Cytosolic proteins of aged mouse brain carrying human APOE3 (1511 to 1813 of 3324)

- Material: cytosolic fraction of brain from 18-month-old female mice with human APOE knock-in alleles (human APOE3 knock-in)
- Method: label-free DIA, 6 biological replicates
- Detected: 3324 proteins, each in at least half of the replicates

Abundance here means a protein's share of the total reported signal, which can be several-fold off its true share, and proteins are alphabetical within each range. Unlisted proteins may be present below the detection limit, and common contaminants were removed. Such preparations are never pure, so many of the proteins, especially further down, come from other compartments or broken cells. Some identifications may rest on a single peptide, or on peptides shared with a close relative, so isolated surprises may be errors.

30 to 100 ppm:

| gene | protein name | known location |
| --- | --- | --- |
| Abhd12 | Lysophosphatidylserine lipase ABHD12 | endoplasmic reticulum and mitochondrion |
| Abhd6 | Monoacylglycerol lipase ABHD6 | late endosome membrane and lysosome |
| Abracl | Costars family protein ABRACL |  |
| Acad8 | Isobutyryl-CoA dehydrogenase, mitochondrial | mitochondrion |
| Acad9 | Complex I assembly factor ACAD9, mitochondrial | mitochondrion |
| Acadsb | Short/branched chain specific acyl-CoA dehydrogenase, mitochondrial | mitochondrion |
| Acadvl | Very long-chain specific acyl-CoA dehydrogenase, mitochondrial | mitochondrion |
| Acbd6 | Acyl-CoA-binding domain-containing protein 6 | cytoplasm and nucleus |
| Actr10 | Actin-related protein 10 | cytoplasm and cytoskeleton |
| Add3 | Gamma-adducin | cytoplasm and cytoskeleton |
| Ago2 | Protein argonaute-2 | cytoplasm and p-body |
| Aida | Axin interactor, dorsalization-associated protein |  |
| Aip | AH receptor-interacting protein | cytoplasm |
| Alcam | CD166 antigen | cell membrane and cell projection |
| Ankfy1 | Rabankyrin-5 | cytoplasm and endosome membrane |
| Ankmy2 | Ankyrin repeat and MYND domain-containing protein 2 | cell projection and cilium |
| Anln | Anillin | nucleus and cytoplasm |
| Anp32e | Acidic leucine-rich nuclear phosphoprotein 32 family member E | cytoplasm and nucleus |
| Apip | Methylthioribulose-1-phosphate dehydratase | cytoplasm |
| Arfgef2 | Brefeldin A-inhibited guanine nucleotide-exchange protein 2 | cytoplasm and membrane |
| Arhgap44 | Rho GTPase-activating protein 44 | cell projection and dendritic spine |
| Arhgef2 | Rho guanine nucleotide exchange factor 2 | cytoplasm and cytoskeleton |
| Ark2n | Protein ARK2N | nucleus |
| Arl1 | ADP-ribosylation factor-like protein 1 | Golgi and membrane |
| Arpin | Arpin | cell projection and lamellipodium |
| Arpp19 | cAMP-regulated phosphoprotein 19 | cytoplasm |
| Arsa | Arylsulfatase A | endoplasmic reticulum and lysosome |
| Arsb | Arylsulfatase B | lysosome and cell surface |
| Asah1 | Acid ceramidase | lysosome and secreted |
| Asl | Argininosuccinate lyase |  |
| Atat1 | Alpha-tubulin N-acetyltransferase 1 | cytoplasm and membrane |
| Atg7 | Ubiquitin-like modifier-activating enzyme ATG7 | cytoplasm and preautophagosomal structure |
| Atp5mf | ATP synthase F(0) complex subunit f, mitochondrial | mitochondrion |
| Atp5mg | ATP synthase F(0) complex subunit g, mitochondrial | mitochondrion |
| Atp5pb | ATP synthase peripheral stalk subunit b, mitochondrial | mitochondrion |
| Avl9 | Late secretory pathway protein AVL9 homolog | recycling endosome and membrane |
| Baiap2 | BAR/IMD domain-containing adapter protein 2 | cytoplasm and membrane |
| Bax | Apoptosis regulator BAX | mitochondrion and cytoplasm |
| Braf | Serine/threonine-protein kinase B-raf | nucleus and cytoplasm |
| Cab39l | Calcium-binding protein 39-like |  |
| Cadm2 | Cell adhesion molecule 2 | cell membrane and synapse |
| Cadm4 | Cell adhesion molecule 4 | membrane |
| Camk1 | Calcium/calmodulin-dependent protein kinase type 1 | cytoplasm and nucleus |
| Cbx3 | Chromobox protein homolog 3 | nucleus |
| Ccsap | Centriole, cilia and spindle-associated protein | cytoplasm and cytoskeleton |
| Cda | Cytidine deaminase |  |
| Cdc42ep4 | Cdc42 effector protein 4 | endomembrane system and cytoplasm |
| Cds2 | Phosphatidate cytidylyltransferase 2 | endoplasmic reticulum |
| Ces1c | Carboxylesterase 1C | endoplasmic reticulum |
| Cisd1 | CDGSH iron-sulfur domain-containing protein 1 | mitochondrion |
| Ckm | Creatine kinase M-type | cytoplasm |
| Clip1 | CAP-Gly domain-containing linker protein 1 | cytoplasm and cytoskeleton |
| Clns1a | Methylosome subunit pICln | cytoplasm and cytosol |
| Cnpy2 | Protein canopy homolog 2 | endoplasmic reticulum |
| Cntnap1 | Contactin-associated protein 1 | membrane and cell junction |
| Copg1 | Coatomer subunit gamma-1 | cytoplasm and cytosol |
| Copz1 | Coatomer subunit zeta-1 | cytoplasm and Golgi |
| Cpne1 | Copine-1 | nucleus and cytoplasm |
| Cpsf6 | Cleavage and polyadenylation specificity factor subunit 6 | nucleus and nucleoplasm |
| Crip2 | Cysteine-rich protein 2 |  |
| Crtc1 | CREB-regulated transcription coactivator 1 | cytoplasm and nucleus |
| Csad | Cysteine sulfinic acid decarboxylase |  |
| Cttnbp2 | Cortactin-binding protein 2 | cytoplasm and cell cortex |
| Cul4b | Cullin-4B | cytoplasm and nucleus |
| Cyb5a | Cytochrome b5 | endoplasmic reticulum and microsome membrane |
| Cyb5r3 | NADH-cytochrome b5 reductase 3 | endoplasmic reticulum and mitochondrion |
| Cyfip1 | Cytoplasmic FMR1-interacting protein 1 | cytoplasm and perinuclear region |
| Dclk2 | Serine/threonine-protein kinase DCLK2 | cytoplasm and cytoskeleton |
| Ddost | Dolichyl-diphosphooligosaccharide--protein glycosyltransferase 48 kDa subunit | endoplasmic reticulum |
| Ddx19a | ATP-dependent RNA helicase DDX19A | cytoplasm and nucleus |
| Decr1 | 2,4-dienoyl-CoA reductase [(3E)-enoyl-CoA-producing], mitochondrial | mitochondrion |
| Dgkb | Diacylglycerol kinase beta | postsynaptic cell membrane and cell membrane |
| Dgkq | Diacylglycerol kinase theta | cytoplasm and cytosol |
| Dgkz | Diacylglycerol kinase zeta | nucleus and cytoplasm |
| Dguok | Deoxyguanosine kinase, mitochondrial | mitochondrion and cytoplasm |
| Dip2b | Disco-interacting protein 2 homolog B | cell projection and dendrite |
| Dlg3 | Disks large homolog 3 |  |
| Dnaja2 | DnaJ homolog subfamily A member 2 | membrane |
| Dpyd | Dihydropyrimidine dehydrogenase [NADP(+)] | cytoplasm |
| Dr1 | Protein Dr1 | nucleus |
| Dync1i2 | Cytoplasmic dynein 1 intermediate chain 2 | cytoplasm and cytoskeleton |
| Ecpas | Proteasome adapter and scaffold protein ECM29 | endoplasmic reticulum and endosome |
| Ehd1 | EH domain-containing protein 1 | recycling endosome membrane and early endosome membrane |
| Eif2s3x | Eukaryotic translation initiation factor 2 subunit 3, X-linked | cytoplasm and cytosol |
| Eif3d | Eukaryotic translation initiation factor 3 subunit D | cytoplasm |
| Eif3g | Eukaryotic translation initiation factor 3 subunit G | cytoplasm and nucleus |
| Eif3i | Eukaryotic translation initiation factor 3 subunit I | cytoplasm |
| Eif3k | Eukaryotic translation initiation factor 3 subunit K | nucleus and cytoplasm |
| Epn2 | Epsin-2 | cytoplasm |
| Eps15 | Epidermal growth factor receptor substrate 15 | cytoplasm and cell membrane |
| Ermn | Ermin | cytoplasm and cytoskeleton |
| Ethe1 | Persulfide dioxygenase ETHE1, mitochondrial | cytoplasm and nucleus |
| Ewsr1 | RNA-binding protein EWS | nucleus and cytoplasm |
| Exoc1 | Exocyst complex component 1 | midbody and midbody ring |
| Fam120c | Constitutive coactivator of PPAR-gamma-like protein 2 |  |
| Fam169a | Soluble lamin-associated protein of 75 kDa | nucleus |
| Fam98b | Protein FAM98B | nucleus and cytoplasm |
| Farsa | Phenylalanine--tRNA ligase alpha subunit | cytoplasm |
| Fbxl16 | F-box/LRR-repeat protein 16 |  |
| Fhl1 | Four and a half LIM domains protein 1 | cytoplasm and nucleus |
| Fkbp1b | Peptidyl-prolyl cis-trans isomerase FKBP1B | cytoplasm and sarcoplasmic reticulum |
| Fkbp3 | Peptidyl-prolyl cis-trans isomerase FKBP3 | nucleus |
| Flot2 | Flotillin-2 | cell membrane and membrane |
| Fn3k | Fructosamine-3-kinase |  |
| Fn3krp | Ketosamine-3-kinase |  |
| Gabarapl2 | Gamma-aminobutyric acid receptor-associated protein-like 2 | cytoplasmic vesicle and autophagosome |
| Get4 | Golgi to ER traffic protein 4 homolog | cytoplasm and cytosol |
| Gga1 | ADP-ribosylation factor-binding protein GGA1 | Golgi and endosome membrane |
| Ggt7 | Glutathione hydrolase 7 | membrane |
| Gltp | Glycolipid transfer protein | cytoplasm |
| Gmppa | Mannose-1-phosphate guanylyltransferase regulatory subunit alpha | cytoplasm |
| Gripap1 | GRIP1-associated protein 1 | early endosome membrane and recycling endosome membrane |
| Gyg1 | Glycogenin-1 | cytoplasm and nucleus |
| Gys1 | Glycogen [starch] synthase, muscle |  |
| Hacd3 | Very-long-chain (3R)-3-hydroxyacyl-CoA dehydratase 3 | endoplasmic reticulum |
| Haghl | Hydroxyacylglutathione hydrolase-like protein |  |
| Hapln4 | Hyaluronan and proteoglycan link protein 4 | secreted and extracellular space |
| Hebp1 | Heme-binding protein 1 | cytoplasm |
| Hepacam | Hepatic and glial cell adhesion molecule | cytoplasm and cell membrane |
| Hmgcl | Hydroxymethylglutaryl-CoA lyase, mitochondrial | mitochondrion and peroxisome |
| Hnrnpl | Heterogeneous nuclear ribonucleoprotein L | nucleus and nucleoplasm |
| Hnrnpm | Heterogeneous nuclear ribonucleoprotein M | nucleus |
| Hook3 | Protein Hook homolog 3 | cytoplasm and cytoskeleton |
| Hsd17b11 | Estradiol 17-beta-dehydrogenase 11 | endoplasmic reticulum and lipid droplet |
| Hsd17b8 | (3R)-3-hydroxyacyl-CoA dehydrogenase | mitochondrion |
| Impdh2 | Inosine-5'-monophosphate dehydrogenase 2 | cytoplasm and nucleus |
| Ipo11 | Importin-11 | cytoplasm and nucleus |
| Ipo4 | Importin-4 | cytoplasm and nucleus |
| Isca2 | Iron-sulfur cluster assembly 2 homolog, mitochondrial | mitochondrion |
| Kcnab2 | Voltage-gated potassium channel subunit beta-2 | cytoplasm and membrane |
| Kcnma1 | Calcium-activated potassium channel subunit alpha-1 | cell membrane |
| Kifap3 | Kinesin-associated protein 3 |  |
| Kndc1 | Kinase non-catalytic C-lobe domain-containing protein 1 | cell projection and dendrite |
| Kpna1 | Importin subunit alpha-5 | cytoplasm and nucleus |
| Kras | GTPase KRas | cell membrane and endomembrane system |
| Krt8 | Keratin, type II cytoskeletal 8 | cytoplasm and nucleus |
| Kyat3 | Kynurenine--oxoglutarate transaminase 3 |  |
| Lgi1 | Leucine-rich glioma-inactivated protein 1 | secreted and synapse |
| Lin7c | Protein lin-7 homolog C | cell membrane and basolateral cell membrane |
| Magi1 | Membrane-associated guanylate kinase, WW and PDZ domain-containing protein 1 | cytoplasm and cell membrane |
| Map2k6 | Dual specificity mitogen-activated protein kinase kinase 6 | nucleus and cytoplasm |
| Map6d1 | MAP6 domain-containing protein 1 | Golgi and cytoplasm |
| Map7d2 | MAP7 domain-containing protein 2 | cytoplasm and cytoskeleton |
| Mark1 | Serine/threonine-protein kinase MARK1 | cell membrane and cytoplasm |
| Me2 | NAD-dependent malic enzyme, mitochondrial | mitochondrion |
| Metap1 | Methionine aminopeptidase 1 | cytoplasm |
| Mettl26 | Methyltransferase-like 26 |  |
| Mgll | Monoglyceride lipase | cytoplasm and cytosol |
| Mon2 | Protein MON2 homolog | early endosome membrane |
| Msrb2 | Methionine-R-sulfoxide reductase B2, mitochondrial | mitochondrion |
| Mtss2 | Protein MTSS 2 | cytoplasm and cell projection |
| Myef2 | Myelin expression factor 2 | nucleus |
| Myh14 | Myosin-14 |  |
| Myo6 | Unconventional myosin-VI | Golgi and nucleus |
| Nadk2 | NAD kinase 2, mitochondrial | mitochondrion |
| Naga | Alpha-N-acetylgalactosaminidase | lysosome |
| Ncam2 | Neural cell adhesion molecule 2 | cell membrane |
| Ndrg1 | Protein NDRG1 | cytoplasm and cytosol |
| Ndufs3 | NADH dehydrogenase [ubiquinone] iron-sulfur protein 3, mitochondrial | mitochondrion |
| Ndufv2 | NADH dehydrogenase [ubiquinone] flavoprotein 2, mitochondrial | mitochondrion |
| Negr1 | Neuronal growth regulator 1 | cell membrane |
| Nenf | Neudesin | secreted and extracellular space |
| Ngef | Ephexin-1 | cytoplasm and membrane |
| Nit2 | Omega-amidase NIT2 | cytoplasm |
| Nmt2 | Glycylpeptide N-tetradecanoyltransferase 2 | cytoplasm and membrane |
| Nono | Non-POU domain-containing octamer-binding protein | nucleus and nucleolus |
| Nos1 | Nitric oxide synthase 1 | cell membrane and sarcolemma |
| Nqo1 | NAD(P)H dehydrogenase [quinone] 1 | cytoplasm and cytosol |
| Nras | GTPase NRas | cell membrane and Golgi |
| Nrip2 | Nuclear receptor-interacting protein 2 | nucleus |
| Nt5dc3 | 5'-nucleotidase domain-containing protein 3 |  |
| Nucb1 | Nucleobindin-1 | Golgi and cytoplasm |
| Nucb2 | Nucleobindin-2 | cytoplasm and perikaryon |
| Nudt2 | Bis(5'-nucleosyl)-tetraphosphatase [asymmetrical] |  |
| Oga | Protein O-GlcNAcase | cytoplasm and nucleus |
| Osbpl2 | Oxysterol-binding protein-related protein 2 | cytoplasm and cytosol |
| Osbpl9 | Oxysterol-binding protein-related protein 9 | late endosome membrane and Golgi |
| Ostf1 | Osteoclast-stimulating factor 1 | cytoplasm |
| P01864 | Ig gamma-2A chain C region secreted form | secreted |
| Pak6 | Serine/threonine-protein kinase PAK 6 | cytoplasm and nucleus |
| Parva | Alpha-parvin | cell junction and focal adhesion |
| Pck2 | Phosphoenolpyruvate carboxykinase [GTP], mitochondrial | mitochondrion |
| Pcyox1 | Prenylcysteine oxidase 1 | lysosome |
| Pdcd5 | Programmed cell death protein 5 |  |
| Pde1c | Dual specificity calcium/calmodulin-dependent 3',5'-cyclic nucleotide phosphodiesterase 1C | lysosome |
| Pde2a | cGMP-dependent 3',5'-cyclic phosphodiesterase | cytoplasm and mitochondrion |
| Phospho1 | Phosphoethanolamine/phosphocholine phosphatase | extracellular vesicle |
| Pick1 | PRKCA-binding protein | cytoplasm and perinuclear region |
| Pih1d1 | PIH1 domain-containing protein 1 | nucleus |
| Pin1 | Peptidyl-prolyl cis-trans isomerase NIMA-interacting 1 | nucleus and cytoplasm |
| Pitpnm1 | Membrane-associated phosphatidylinositol transfer protein 1 | cytoplasm and Golgi |
| Plaa | Phospholipase A-2-activating protein | nucleus and cytoplasm |
| Plcd1 | 1-phosphatidylinositol 4,5-bisphosphate phosphodiesterase delta-1 |  |
| Plcg1 | 1-phosphatidylinositol 4,5-bisphosphate phosphodiesterase gamma-1 | cell projection and lamellipodium |
| Plcl2 | Inactive phospholipase C-like protein 2 | cytoplasm |
| Plk1 | Serine/threonine-protein kinase PLK1 | nucleus and chromosome |
| Pmm1 | Phosphomannomutase 1 | cytoplasm |
| Ppm1b | Protein phosphatase 1B | cytoplasm and cytosol |
| Ppm1f | Protein phosphatase 1F |  |
| Ppp1r2 | Protein phosphatase inhibitor 2 |  |
| Ppp2r2d | Serine/threonine-protein phosphatase 2A 55 kDa regulatory subunit B delta isoform | cytoplasm |
| Ppp6c | Serine/threonine-protein phosphatase 6 catalytic subunit | mitochondrion and cytoplasm |
| Praf2 | PRA1 family protein 2 | endosome membrane |
| Prkar1b | cAMP-dependent protein kinase type I-beta regulatory subunit | cell membrane |
| Prkra | Interferon-inducible double-stranded RNA-dependent protein kinase activator A | cytoplasm and perinuclear region |
| Prpf19 | Pre-mRNA-processing factor 19 | nucleus and nucleoplasm |
| Prpf8 | Pre-mRNA-processing-splicing factor 8 | nucleus |
| Prrc2a | Protein PRRC2A | cytoplasm and nucleus |
| Psmf1 | Proteasome inhibitor PI31 subunit | cytoplasm and endoplasmic reticulum |
| Pspc1 | Paraspeckle component 1 | nucleus and nucleolus |
| Ptbp2 | Polypyrimidine tract-binding protein 2 | nucleus |
| Ptgr3 | Prostaglandin reductase-3 | peroxisome |
| Puf60 | Poly(U)-binding-splicing factor PUF60 | nucleus |
| Rab12 | Ras-related protein Rab-12 | recycling endosome membrane and lysosome |
| Rab21 | Ras-related protein Rab-21 | endoplasmic reticulum and Golgi |
| Rab3b | Ras-related protein Rab-3B | cell membrane and Golgi |
| Rab4a | Ras-related protein Rab-4A | membrane and cytoplasm |
| Rab5b | Ras-related protein Rab-5B | cell membrane and early endosome membrane |
| Rabggtb | Geranylgeranyl transferase type-2 subunit beta |  |
| Rabl6 | Rab-like protein 6 | nucleus and cytoplasm |
| Rap2b | Ras-related protein Rap-2b | recycling endosome membrane |
| Rbfox3 | RNA binding protein fox-1 homolog 3 | nucleus and cytoplasm |
| Rhog | Rho-related GTP-binding protein RhoG | cell membrane |
| Rnf214 | RING finger protein 214 |  |
| Rpl39 | Large ribosomal subunit protein eL39 | cytoplasm |
| Rpl8 | Large ribosomal subunit protein uL2 | cytoplasm |
| Rpn2 | Dolichyl-diphosphooligosaccharide--protein glycosyltransferase subunit 2 | endoplasmic reticulum |
| Rps15 | Small ribosomal subunit protein uS19 | cytoplasm |
| Rps6ka2 | Ribosomal protein S6 kinase alpha-2 | nucleus and cytoplasm |
| Rptor | Regulatory-associated protein of mTOR | cytoplasm and lysosome |
| Rragb | Ras-related GTP-binding protein B | cytoplasm and lysosome |
| Ruvbl2 | RuvB-like 2 | nucleus and nucleoplasm |
| Ryr2 | Ryanodine receptor 2 | sarcoplasmic reticulum membrane |
| Sarnp | SAP domain-containing ribonucleoprotein | nucleus |
| Sbf1 | Myotubularin-related protein 5 | cytoplasm and perinuclear region |
| Scai | Protein SCAI | membrane and nucleus |
| Scamp1 | Secretory carrier-associated membrane protein 1 | Golgi and recycling endosome membrane |
| Scamp3 | Secretory carrier-associated membrane protein 3 | membrane |
| Sccpdh | Saccharopine dehydrogenase-like oxidoreductase |  |
| Sdhb | Succinate dehydrogenase [ubiquinone] iron-sulfur subunit, mitochondrial | mitochondrion |
| Sf3b3 | Splicing factor 3B subunit 3 | nucleus |
| Sfpq | Splicing factor, proline- and glutamine-rich | nucleus and cytoplasm |
| Sgsm1 | Small G protein signaling modulator 1 | Golgi and cytoplasm |
| Sh3gl1 | Endophilin-A2 | cytoplasm and early endosome membrane |
| Sh3gl3 | Endophilin-A3 | cytoplasm and early endosome membrane |
| Shroom2 | Protein Shroom2 | apical cell membrane and cell junction |
| Sirt3 | NAD-dependent protein deacetylase sirtuin-3 | mitochondrion and cytoplasm |
| Skic2 | Superkiller complex protein 2 | nucleus and cytoplasm |
| Slc25a12 | Electrogenic aspartate/glutamate antiporter SLC25A12, mitochondrial | mitochondrion |
| Slc2a1 | Solute carrier family 2, facilitated glucose transporter member 1 | cell membrane and photoreceptor inner segment |
| Slc2a3 | Solute carrier family 2, facilitated glucose transporter member 3 | cell membrane and perikaryon |
| Slc4a1 | Band 3 anion transport protein | cell membrane and basolateral cell membrane |
| Slc8a1 | Sodium/calcium exchanger 1 | cell membrane |
| Snd1 | Staphylococcal nuclease domain-containing protein 1 | cytoplasm and nucleus |
| Snrpa1 | U2 small nuclear ribonucleoprotein A' | nucleus |
| Snx5 | Sorting nexin-5 | endosome and early endosome |
| Spag9 | C-Jun-amino-terminal kinase-interacting protein 4 | cytoplasm and perinuclear region |
| Srcin1 | SRC kinase signaling inhibitor 1 | cytoplasm and cytoskeleton |
| Srsf5 | Serine/arginine-rich splicing factor 5 | nucleus |
| Ssb | Lupus La protein homolog | nucleus |
| Stam | Signal transducing adapter molecule 1 | cytoplasm and early endosome membrane |
| Stk24 | Serine/threonine-protein kinase 24 | cytoplasm and nucleus |
| Strn3 | Striatin-3 | cytoplasm and membrane |
| Stx7 | Syntaxin-7 | early endosome membrane |
| Synrg | Synergin gamma | cytoplasm and cytosol |
| Tars3 | Threonine--tRNA ligase 2, cytoplasmic | cytoplasm and nucleus |
| Tbcel | Tubulin-specific chaperone cofactor E-like protein | cytoplasm and cytoskeleton |
| Th | Tyrosine 3-monooxygenase | cytoplasm and perinuclear region |
| Thumpd1 | THUMP domain-containing protein 1 |  |
| Tkfc | Triokinase/FMN cyclase |  |
| Tmem30a | Cell cycle control protein 50A | membrane and cell membrane |
| Tmsb4x | Thymosin beta-4 | cytoplasm and cytoskeleton |
| Tmx2 | Thioredoxin-related transmembrane protein 2 | endoplasmic reticulum and mitochondrion |
| Tnks1bp1 | 182 kDa tankyrase-1-binding protein | nucleus and cytoplasm |
| Tnpo3 | Transportin-3 | nucleus and cytoplasm |
| Tomm34 | Mitochondrial import receptor subunit TOM34 | cytoplasm and mitochondrion |
| Tprg1l | Tumor protein p63-regulated gene 1-like protein | cytoplasmic vesicle and secretory vesicle |
| Trappc11 | Trafficking protein particle complex subunit 11 | Golgi |
| Trappc2 | Trafficking protein particle complex subunit 2 | cytoplasm and perinuclear region |
| Trmt112 | Multifunctional methyltransferase subunit TRM112-like protein | nucleus and nucleoplasm |
| Tsc2 | Tuberin | lysosome and cytoplasm |
| Ttl | Tubulin--tyrosine ligase |  |
| Txndc12 | Thioredoxin domain-containing protein 12 | endoplasmic reticulum |
| Uba6 | Ubiquitin-like modifier-activating enzyme 6 |  |
| Ube4a | Ubiquitin conjugation factor E4 A | cytoplasm |
| Ube4b | Ubiquitin conjugation factor E4 B | cytoplasm and nucleus |
| Ubqln4 | Ubiquilin-4 | nucleus and cytoplasm |
| Ubxn7 | UBX domain-containing protein 7 | nucleus |
| Uqcrc2 | Cytochrome b-c1 complex subunit 2, mitochondrial | mitochondrion |
| Urod | Uroporphyrinogen decarboxylase | cytoplasm and cytosol |
| Usp46 | Ubiquitin carboxyl-terminal hydrolase 46 | cytoplasm |
| Vps45 | Vacuolar protein sorting-associated protein 45 | Golgi and endosome membrane |
| Vps51 | Vacuolar protein sorting-associated protein 51 homolog | Golgi and recycling endosome |
| Vps53 | Vacuolar protein sorting-associated protein 53 homolog | Golgi and endosome membrane |
| Wasf3 | Actin-binding protein WASF3 | cytoplasm and cytoskeleton |
| Wdr44 | WD repeat-containing protein 44 | cytoplasm and cytosol |
| Wdr47 | WD repeat-containing protein 47 | cytoplasm and cytoskeleton |
| Wfs1 | Wolframin | endoplasmic reticulum and cytoplasmic vesicle |
| Wipf2 | WAS/WASL-interacting protein family member 2 | cytoplasm and cytoskeleton |
| Wipi2 | WD repeat domain phosphoinositide-interacting protein 2 | preautophagosomal structure membrane |
| Wnk2 | Serine/threonine-protein kinase WNK2 | cytoplasm and cell membrane |
| Xxylt1 | Xyloside xylosyltransferase 1 | endoplasmic reticulum |
| Zc2hc1a | Zinc finger C2HC domain-containing protein 1A |  |